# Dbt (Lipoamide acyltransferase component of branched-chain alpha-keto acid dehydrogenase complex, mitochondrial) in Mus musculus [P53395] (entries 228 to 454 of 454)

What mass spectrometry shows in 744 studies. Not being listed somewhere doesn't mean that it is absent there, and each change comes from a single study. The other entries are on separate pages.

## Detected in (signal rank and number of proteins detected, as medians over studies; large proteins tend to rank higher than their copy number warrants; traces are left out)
• forearm bone; rank 2500 of 6400 (1 study)
• Hepa 1-6 cells; rank 2500 of 6100 (2 studies, 1300 to 3700)
• colon (Mus musculus with Citrobacter rodentium); rank 2200 of 4700 (1 study)
• cytotoxic T cells; rank 2600 of 6600 (5 studies, 2200 to 3100)
• spleen T cells; rank 1900 of 3300 (1 study)
• lung tumor; rank 2300 of 5000 (2 studies, 1900 to 2700)
• spinal cord; rank 1900 of 3300 (4 studies, 1200 to 2100)
• cortico-hippocampal neurons; rank 2000 of 3800 (1 study)
• bone marrow-derived dendritic cells; rank 1800 of 2900 (2 studies, 1300 to 2200)
• lymph node T cells; rank 2800 of 7000 (1 study)
• liver endothelial cells; rank 2100 of 4100 (1 study)
• bone marrow monocytes; rank 2200 of 4100 (1 study)
• Th2 cells; rank 2900 of 7200 (2 studies, 2800 to 2900)
• retina; rank 2300 of 4500 (8 studies, middle half 2100 to 2700)
• ventral tegmental area; rank 2000 of 3200 (1 study)
• neuroblastoma tumor; rank 3200 of 8200 (2 studies, 2600 to 3800)
• NIH-3T3 cells; rank 2900 of 6800 (1 study)
• mini-oocytes; rank 2800 of 6000 (1 study)
• pelvis; rank 2800 of 6100 (1 study)
• pancreatic cancer organoids; rank 2600 of 5100 (1 study)
• bone marrow pro/pre-B cells; rank 2400 of 4200 (1 study)
• lung neutrophils; rank 2300 of 3800 (1 study)
• femur; rank 2900 of 6200 (1 study)
• neocortex; rank 2700 of 5100 (1 study)
• calvaria; rank 2600 of 4600 (1 study)
• Pfa1 cells; rank 2500 of 4100 (1 study)
• spermatocytes; rank 3300 of 7000 (1 study)
• kidney medullary cells; rank 2600 of 4200 (1 study)
• Hoxb8 progenitor cells; rank 2700 of 4800 (1 study)
• pericytes; rank 2800 of 5000 (1 study)
• liver sinusoidal endothelial cells; rank 3200 of 6500 (1 study)
• neural retina; rank 3200 of 6200 (2 studies, 2900 to 3500)
• Hoxb8-derived neutrophils; rank 2600 of 3900 (1 study)
• preMegE bone marrow progenitors; rank 2700 of 4200 (1 study)
• GT1-7 cells; rank 2500 of 3700 (1 study)
• spermatogonia; rank 3500 of 7300 (1 study)
• blood myeloid cells; rank 3200 of 6000 (1 study)
• lung adenocarcinoma cells; rank 3100 of 5500 (1 study)
• preCFU-E bone marrow progenitors; rank 2800 of 4400 (1 study)
• Th17 cells; rank 2800 of 4600 (2 studies, 2000 to 3700)
• primary myoblasts; rank 3000 of 5000 (2 studies, 2400 to 3600)
• bone marrow inflammatory monocytes; rank 3500 of 6700 (1 study)
• cultured hippocampal neurons; rank 2800 of 4400 (1 study)
• midbrain; rank 3000 of 5100 (1 study)
• head; rank 3300 of 5800 (1 study)
• round spermatids; rank 3400 of 6100 (2 studies, 2900 to 3800)
• retinal progenitor cells; rank 3000 of 4700 (1 study)
• γδT17 cells; rank 3800 of 6100 (1 study)
• skin fibroblasts; rank 3600 of 5400 (1 study)
• E0771 cells; rank 3900 of 6000 (1 study)
• mammary xenograft tumor (Homo sapiens with Mus musculus); rank 5400 of 8100 (1 study)

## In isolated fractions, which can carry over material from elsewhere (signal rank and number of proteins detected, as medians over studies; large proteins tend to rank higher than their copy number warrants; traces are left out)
• brown adipocytes, mitochondria; rank 83 of 3200 (1 study)
• liver, nuclear extract; rank 180 of 6500 (1 study)
• heart left ventricle, soluble fraction; rank 170 of 3800 (1 study)
• brown adipose tissue, mitochondria; rank 90 of 1100 (7 studies, 66 to 130)
• liver, mitochondria; rank 120 of 1800 (8 studies, middle half 100 to 160)
• kidney, nuclear extract; rank 240 of 7200 (1 study)
• retina photoreceptor segments, photoreceptor segments; rank 160 of 3000 (1 study)
• kidney, mitochondria; rank 110 of 1100 (2 studies)
• liver, cytoplasm; rank 300 of 6600 (1 study)
• kidney tubular epithelial cells, mitochondria; rank 140 of 1400 (1 study)
• heart, membranes; rank 250 of 3800 (2 studies, 210 to 280)
• heart, decellularized extracellular matrix; rank 230 of 2600 (1 study)
• primary hepatocytes, insoluble fraction; rank 220 of 2200 (1 study)
• liver, membranes; rank 300 of 3500 (1 study)
• heart, mitochondria; rank 170 of 1100 (13 studies, middle half 150 to 270)
• skeletal muscle, mitochondria; rank 140 of 800 (2 studies, 140 to 150)
• gastrocnemius muscle, soluble fraction; rank 360 of 4300 (1 study)
• prostate dorsolateral lobe, extracellular matrix; rank 250 of 1200 (1 study)
• kidney, extracted fraction; rank 350 of 2300 (1 study)
• embryonic fibroblasts, chromatin gradient fraction 2; rank 360 of 1900 (1 study)
• macrophages, ribosomes; rank 320 of 1400 (1 study)
• brain, mitochondria; rank 460 of 2400 (3 studies, 410 to 560)
• pancreas, soluble fraction; rank 620 of 4000 (1 study)
• neocortex, 80S ribosomes; rank 470 of 2200 (1 study)
• retina outer nuclear layer, outer nuclear layer; rank 560 of 3200 (1 study)
• cortical neurons, membranes; rank 470 of 2100 (1 study)
• lung, integral membranes; rank 510 of 2200 (1 study)
• striatum synaptosomes, synaptosomes; rank 560 of 2500 (1 study)
• kidney, integral membranes; rank 500 of 1700 (1 study)
• lung, nuclear extract; rank 1100 of 7400 (1 study)
• liver, extracellular matrix; rank 710 of 2800 (1 study)
• skeletal muscle, soluble fraction; rank 750 of 3100 (1 study)
• brain, synaptic vesicles; rank 780 of 3100 (1 study)
• cerebral cortex, synaptoneurosomes; rank 1300 of 8600 (1 study)
• lung, extracellular vesicles; rank 850 of 3600 (1 study)
• mesothelial cells, membranes; rank 1100 of 6000 (1 study)
• hippocampus, synaptosomes; rank 1100 of 4900 (4 studies, 850 to 1300)
• cerebral cortex, synaptosomes; rank 1300 of 6400 (2 studies, 850 to 1800)
• brain, synaptoneurosomes; rank 1100 of 4300 (1 study)
• brain microvessels, microvascular fragments; rank 1600 of 9100 (1 study)
• small intestinal epithelial cells, membranes; rank 1400 of 6400 (1 study)
• gonadal white adipocytes, culture medium; rank 1400 of 6900 (1 study)
• striatum, synaptosomes; rank 1800 of 7800 (1 study)
• embryonic stem cells, nucleus; rank 1700 of 6700 (1 study)
• bone marrow, membranes; rank 1900 of 8500 (1 study)

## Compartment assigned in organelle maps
• mitochondrion; cortical neurons, primary neurons, kidney, liver, tibialis anterior muscle, E14TG2a cells, RAW264.7 cells

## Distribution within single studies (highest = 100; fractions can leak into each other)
• liver mitochondria 100, kidney mitochondria 69, brown adipose tissue mitochondria 68, heart mitochondria 32
• left ventricle 100, right ventricle 95, left atrium 31, right atrium 29
• mesangial cells 100, podocytes 73, glomerular endothelial cells 49
• kidney 100, liver 81, brain 22
• kidney 100, lung 8, thymus 2, spleen 2
• blastocyst 100, morula 34, 8-cell embryo 20, 4-cell embryo 4, down to late 2-cell embryo 1
• kidney 100, liver 97, brain 25
• heart 100, kidney 85, liver 72, stomach 52, down to bone marrow 6
• fractions of neural stem cells: nucleus 100, whole 53, cytosol 32
• fractions of 4T1 cells: motile vesicles 100, blebbisomes 50, 2800 g pellet 33, large extracellular vesicles 9, down to small extracellular vesicles 1

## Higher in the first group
• 8-cell embryo vs 4-cell embryo — mouse oocytes and preimplantation embryos — 5x (n=3)
• angiotensin II infusion vs saline — aorta segments of adult male Ldlr-/- mice — 1.9x (n=48)
• quizartinib (24 h) vs untreated — mouse Ba/F3 cells expressing FLT3-ITD with the insertion in the tyrosine kinase domain — 1.5x (n=4)
• blastocyst vs full-grown oocyte — blastocysts from C57BL/6J female x PWK/PhJ male mice, cultured in vitro from 8-cell embryos vs full-grown oocytes of C57BL/6J female mice — quantified only in Blastocyst (n=2)
• 4 weeks vs 1 week of age — brain of C57BL/6J mice — 1.7x (n=9)
• 12 weeks high-fat diet vs chow diet, in wild type — brown adipose tissue of mice — 1.6x (n=4)
• CD3/CD28 activation for 24 h vs non-stimulated, empty vector — primary CD4+ T cells from mice transduced with an empty vector — 1.6x (n=4)
• CD3/CD28 activation for 48 h vs non-stimulated, empty vector — primary CD4+ T cells from mice transduced with an empty vector — 1.9x (n=4)
• CYLD-deficient vs wild-type, day 4 of reprogramming — mouse embryonic fibroblasts and early iPSC colonies during reprogramming with Yamanaka factors — 1.6x (n=3)
• MG132 (9 h) vs untreated (9 h) — cultured early preimplantation embryos of mice — 4.2x (n=2)
• 4 weeks vs 1 week of age — kidney of C57BL/6J mice — 4.1x (n=10)
• Slc33a1 knockout with empty vector vs Slc33a1 cDNA add-back — Slc33a1 knockout KPK mouse lung cancer cells — 1.3x (n=3)
• NPLC0393 vs no NPLC0393, both with CCl4 — liver of male C57BL/6 mice — 1.4x (n=3)
• IMT vs vehicle, both on a high-fat diet — liver tissue of adult male C57BL/6N mice on a high-fat diet — 1.6x (n=3)
• 4 weeks vs 1 week of age — liver of C57BL/6J mice — 1.6x (n=10)
• p62 T352A knock-in vs p62 wild type, both with hepatocyte Atg7 knockout — cytoplasmic fraction of livers from 3-month-old C57BL/6 mice — 2.1x
• osmotic stress (sucrose 450 mosm/L, 24 h) vs control medium, both mock transfected — mouse embryonic fibroblast (MEF) cells — 1.5x (n=5)
• 4F mini-oocytes (day 21) vs in vivo fully grown oocytes — oocyte-like cells (mini-oocytes) induced in culture from mouse embryonic stem cells vs fully grown oocytes collected from ovaries of mice — 1.9x (n=3)
• 8F mini-oocytes (day 21) vs in vivo fully grown oocytes — oocyte-like cells (mini-oocytes) induced in culture from mouse embryonic stem cells vs fully grown oocytes collected from ovaries of mice — 2.6x (n=3)
• morula vs 8-cell embryo — mouse oocytes and preimplantation embryos — 1.6x (n=3)
• E15.5 vs E14 — neocortex lysate of CD-1 mice — 1.7x (n=3)
• siRNA knockdown vs negative control siRNA — cultured NG2-positive pericytes from mouse skin — 1.7x (n=3)
• 24 h 2D culture of primary hepatocytes vs whole liver — primary hepatocytes isolated from liver of adult male C57BL/6NTac mice and 2D-cultured vs liver of adult male C57BL/6NTac mice — 3.5x (n=8)
• Mfn2 knockout vs control, at 8 weeks — YFP-high sorted Purkinje neurons of mice — 2.3x (n=3)
• old vs young — back skin of mice — 1.3x (n=4)
• 4 weeks vs 1 week of age — spleen of C57BL/6J mice — 1.6x (n=10)
• cold (5 °C) vs thermoneutral (30 °C), 3 weeks — subcutaneous white adipose tissue of male C57BL/6J mice — 2.4x (n=5)
• Mov10l1 conditional knockout vs littermate control — testes of adult mice — 1.9x (n=5)

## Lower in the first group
• Lactobacillus reuteri lysate vs untreated, day 8 of differentiation — 3T3-L1 adipocytes differentiated in culture — 2.1x (n=4)
• anti-IgM (40 h) vs naive — B cells purified from lymph nodes of adult C57BL/6 mice — 1.8x (n=3)
• anti-IgM + anti-CD40 (40 h) vs naive — B cells purified from lymph nodes of adult C57BL/6 mice — 1.8x (n=3)
• anti-IgM + anti-CD40 + IL-4 (40 h) vs naive — B cells purified from lymph nodes of adult C57BL/6 mice — 1.7x (n=3)
• anti-IgM + IL-4 (40 h) vs naive — B cells purified from lymph nodes of adult C57BL/6 mice — 1.5x (n=3)
• wild-type C. rodentium-attached cells (6 dpi) vs uninfected — EpCAM+ colonic epithelial cells sorted from distal colon of C57BL/6 mice — 1.7x (n=3)
• CRM12 C. rodentium-attached cells (6 dpi) vs uninfected — EpCAM+ colonic epithelial cells sorted from distal colon of C57BL/6 mice — 1.5x (n=3)
• Usp30 knockout vs wild type, IL-2 maintained — in vitro activated cytotoxic T lymphocytes from mouse, maintained in IL-2 — 3.2x (n=4)
• Usp30 knockout vs wild type, both restimulated with anti-CD3 for 4.5 h — in vitro activated cytotoxic T lymphocytes from mouse, maintained in IL-2 — 2.6x (n=4)
• Usp30 knockout vs wild type, both restimulated with anti-CD3 for 4.5 h plus cycloheximide — in vitro activated cytotoxic T lymphocytes from mouse, maintained in IL-2 — 3.8x (n=4)
• 72 h of epiblast-like cell induction vs untreated — mouse embryonic stem cells (E14TG2a) differentiated towards epiblast-like cells — 1.5x (n=4)
• serum/LIF steady state vs 2iL ground state — mouse E14Tg2a embryonic stem cells — 1.5x (n=3)
• 8 weeks high-fat diet vs 8 weeks regular chow — epididymal visceral white adipose tissue of mice — 7.9x (n=5)
• 4 weeks high-fat diet then 4 weeks chow vs 8 weeks regular chow — epididymal visceral white adipose tissue of mice — 3.2x (n=5)
• 120 h vs 0 h — mouse embryonic stem cell-derived gastruloids — 1.5x (n=3)
• Ssbp1 knockout vs control — ultrapure mitochondria isolated from hearts of 17-week-old mice — 1.5x (n=5)
• heterozygous Chchd10 mutant knock-in vs wild type — heart tissue of mice — 2.8x (n=4)
• cardiac-specific Cox10 knockout vs wild type — heart of young mice — 1.4x (n=5)
• Tfam knockout vs control — Percoll-purified mitochondria from hearts of mice — 1.9x (n=2)
• Mterf4 knockout vs control — Percoll-purified mitochondria from hearts of mice — 2x (n=4)
• Lrpprc knockout vs control — Percoll-purified mitochondria from hearts of mice — 1.9x (n=3)
• AAV wild-type Rbm20 vs PBS, in wild-type mice — hearts of mice — 2x (n=4)
• Rbm20-R636Q homozygous (DCM) vs wild type, both given PBS — hearts of mice — 1.8x (n=4)
• Rbm20 P635L knock-in vs wild type — NP-40 soluble fraction of left ventricles of 14-17 week old mice — 1.7x (n=6)
• Rbm20 R636Q knock-in vs wild type — NP-40 soluble fraction of left ventricles of 14-17 week old mice — 1.7x (n=6)
• extracellular Kdo2-lipid A (1 ng/mL, 24 h) vs untreated — immortalized bone-marrow-derived macrophages from mice — 1.9x (n=3)
• transfected Kdo2-lipid A (1 ng/mL, 24 h) vs untreated — immortalized bone-marrow-derived macrophages from mice — 1.7x (n=3)
• Pam3CSK4 priming then transfected Kdo2-lipid A vs untreated — immortalized bone-marrow-derived macrophages from mice — 1.8x (n=3)
• Pam3CSK4 priming then transfected lipid IVa vs untreated — immortalized bone-marrow-derived macrophages from mice — 3.3x (n=3)
• high-fat diet-induced obesity vs chow-fed control — inguinal white adipose tissue of adult male C57BL/6J mice — 1.8x (n=5)
• wild-type Citrobacter rodentium infection vs uninfected — intestinal epithelial cells isolated from the colon of mice — 1.4x (n=2)
• unilateral ureteral obstruction vs sham operation — kidney of adult mice — 6.1x (n=5)
• high-fat diet, L-NAME and chronic hypoxia vs standard chow diet — left ventricle of adult mice — 1.5x (n=5)
• SEKI melanoma xenograft cachexia vs tumour-free controls, females — liver of BALB/c nude mice — 1.4x (n=2)
• MC38 liver metastases vs intact liver — decellularized and ECM-enriched liver of C57BL/6 mice — 11x (n=4)
• CCl4 vs olive oil control — liver of male C57BL/6 mice — 1.4x (n=3)
• MYC-driven hepatocellular carcinoma (MYC on) vs normal liver (MYC off) — liver of LAP-tTA/tetO-MYC mice — 4.1x (n=9)
• NRF1 knockout vs control — liver of adult C57BL/6 mice — 1.7x (n=12)
• hepatocyte Tsc1 knockout with RagA GTP vs wild type — livers of adult female mice after 24 h fasting — 1.4x (n=4)
• advanced NASH (fibrotic) vs normal — liver of mice — 1.8x (n=8)
• hepatocyte-specific Atg7 knockout vs control — cytoplasmic fraction of livers from 3-month-old C57BL/6 mice — 2.4x
• hepatocyte Atg7 knockout with p62 S351A vs control — cytoplasmic fraction of livers from 3-month-old C57BL/6 mice — 1.7x
• tirapazamine-resistant subline (kept in 5 µM tirapazamine) vs parental line — mouse MH22a hepatoma cells — 1.5x (n=3)
• Pkp2 conditional knockout vs control — right ventricle of mice — 1.7x (n=5)
• high-fat diet, L-NAME and chronic hypoxia vs standard chow diet — right ventricle of adult mice — 1.7x (n=4)
• chronic hypoxia vs standard chow diet (normoxia) — right ventricle of adult mice — 1.6x (n=4)
• homozygous R349P desmin knock-in vs wild type, type I fibers — laser-microdissected type I fibers of soleus and tibialis anterior muscle from mice — quantified only in WT type I (n=3)
• early diplotene vs late pachytene spermatocytes — sorted male germ cells from mouse testis — 1.5x (n=3)
• proximal tubule megalin deletion vs Cre-negative control, before cardiac arrest and CPR — 24 h urine collections from adult LRP2(fl/fl);apoE-Cre mice — 4.4x (n=2)
• high-fat diet vs control diet — visceral white adipose tissue of adult male C57BL/6 mice — 1.6x (n=6)
• high-fat diet in low responders vs control diet — visceral white adipose tissue of adult male C57BL/6 mice — 1.5x (n=6)

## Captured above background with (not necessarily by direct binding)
• Twinkle-K320E-APEX2 vs empty vector — APEX2 proximity-labelling streptavidin pull-downs from mouse C2C12 myoblasts — quantified only in K320E-APEX2 (n=3)
• Advillin-Cre TurboID vs Cre-negative control, both given biotin water — streptavidin pull-downs from L3-L5 dorsal root ganglia of adult mice fed biotin water — quantified only in TurboID neurons (n=8)
• DBT antibody IP vs IgG IP, wild-type mice — anti-DBT immunoprecipitates from heart lysates of mice — 690x (n=3)
• DBT antibody IP vs IgG IP, mitolnc-deficient mice — anti-DBT immunoprecipitates from heart lysates of mice — 850x (n=3)
• cilia-targeted BioID2 vs BioID2 alone, both wild type — streptavidin pull-downs from biotin-labelled mouse IMCD3 cells — 2.7x (n=6, technical repeats)
• cilia-targeted BioID2 vs BioID2 alone, in Dlg1 knockout cells — streptavidin pull-downs from mouse IMCD3 cells expressing BioID2 fusion constructs — 2.7x (n=6, technical repeats)
• hydroxylamine-treated vs no-hydroxylamine control, untreated cells — acyl-biotin exchange pull-downs from immortalized mouse bone marrow-derived macrophages — quantified only in untreated HA+ (n=3)
• hydroxylamine-treated vs no-hydroxylamine control, LPS-stimulated cells — acyl-biotin exchange pull-downs from immortalized mouse bone marrow-derived macrophages — quantified only in LPS HA+ (n=3)
• GST-Zfp697 pull-down vs GST alone — GST pull-downs from nuclear extracts of livers of adult male C57BL/6N mice — 2.4x (n=3)
• anti-TBL1XR1 pull-down vs anti-FLAG control pull-down — anti-TBL1XR1 pull-downs from mouse MIN6 insulinoma cells vs anti-FLAG control pull-downs from mouse MIN6 insulinoma cells — 57x (n=4)
• BIN1 isoform 1-TurboID vs cytosolic TurboID proximity labeling — streptavidin pull-downs of TurboID-biotinylated proteins from mouse N2a neuroblastoma cells stably expressing TurboID, labelled with 50 µM biotin for 30 min — 5.5x (n=3)
• SSBP1 antibody vs PABPC1 antibody — antibody-guided proximity-labeling pull-downs from mouse RAW264.7 macrophage cells — 5.4x (n=3)

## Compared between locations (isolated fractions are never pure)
• MoVes vs small EVs — extracellular vesicles from mouse 4T1 breast cancer cells — 180x higher (n=3)
• MoVes vs large EVs — extracellular vesicles from mouse 4T1 breast cancer cells — 9.1x higher (n=3)
• isolated brain endothelial cells vs full brain tissue — Mus musculus — 2x higher (n=4)
• BFP-positive vs reporter-negative cells — FACS-sorted cells from mouse embryonic stem cell-derived gastruloids — 1.6x higher (n=3)
• RFP-positive vs reporter-negative cells — FACS-sorted cells from mouse embryonic stem cell-derived gastruloids — 1.6x higher (n=3)
• heart vs brown adipose tissue — Mus musculus mitochondria — 2x lower (n=5)
• kidney vs brain — Mus musculus — 4.5x higher (n=2)
• kidney vs brain — Mus musculus — 3.9x higher (n=2)
• kidney vs liver, ZT10 — Mus musculus nuclear extract — 1.6x lower (n=3)
• abscess vs cortex, 10 days post infection — Mus musculus — 13x lower (n=2)
• left atrium vs left ventricle — heart tissue of mice — 3.1x lower (n=3)
• liver vs heart — Mus musculus mitochondria — 3x higher (n=5)
• liver vs brain — Mus musculus — 3.7x higher (n=2)
• liver vs brain — Mus musculus — 3.9x higher (n=2)
• lung vs kidney — Mus musculus — 14x lower (n=3)
• lung vs liver, ZT7 — Mus musculus nuclear extract — 5.8x lower (n=3)
• lung vs liver, ZT10 — Mus musculus nuclear extract — 8.9x lower (n=3)
• mesangial cells vs endothelial cells — Mus musculus — 2.1x higher (n=5)
• nucleus vs whole cell input — mouse neural stem cells — 1.8x higher (n=4)
• nucleus vs cytosol — mouse neural stem cells — 2.9x higher (n=4)
• sorted mast cells vs total peritoneal exudate cells — Mus musculus — 2.1x lower (n=6)
• outer nuclear layer vs photoreceptor segments, in control mice — Mus musculus — 4.3x lower (n=6)
• right atrium vs right ventricle — heart tissue of mice — 3.4x lower (n=3)
• type IIb vs type I fibers — myosin-heavy-chain-immunolabeled, laser-microdissected skeletal muscle fibers from soleus and tibialis anterior of wild-type mice — 1.5x higher (n=15)

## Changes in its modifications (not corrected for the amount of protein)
• S157 phosphorylation (P53395): dexamethasone vs untreated, both insulin-stimulated — mouse 3T3-L1 adipocytes differentiated in culture — 2.4x higher (n=4)
• S220 phosphorylation (P53395): insulin (100 nM, 10 min) vs no insulin, in MPQ-treated cells — mouse 3T3-L1 adipocytes differentiated in culture — 1.6x lower (n=4)
• S220 phosphorylation (P53395): dexamethasone vs untreated, both unstimulated — mouse 3T3-L1 adipocytes differentiated in culture — 2.5x higher (n=4)
• T162 phosphorylation (P53395): dexamethasone vs untreated, both insulin-stimulated — mouse 3T3-L1 adipocytes differentiated in culture — 2.2x higher (n=4)
• T162 phosphorylation (P53395): dexamethasone vs untreated, both unstimulated — mouse 3T3-L1 adipocytes differentiated in culture — 1.7x higher (n=4)